3-Carboxy-4-methyl-5-propyl-2-furanpropanoic acid

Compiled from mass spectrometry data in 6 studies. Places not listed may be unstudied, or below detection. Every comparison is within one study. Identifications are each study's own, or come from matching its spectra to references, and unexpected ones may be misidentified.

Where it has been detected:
blood plasma (Homo sapiens) | 2 studies
pancreas (Homo sapiens) | 1 study
blood serum (Homo sapiens) | 1 study
blood serum (Mus musculus) | 1 study
feces (Mus musculus) | 1 study

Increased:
feces of adult C57BL/6 mice; Altered Schaedler Flora colonization vs germ-free: 11-fold (n=7)
feces of adult C57BL/6 mice; specific-pathogen-free microbiota vs germ-free: 2-fold (n=6)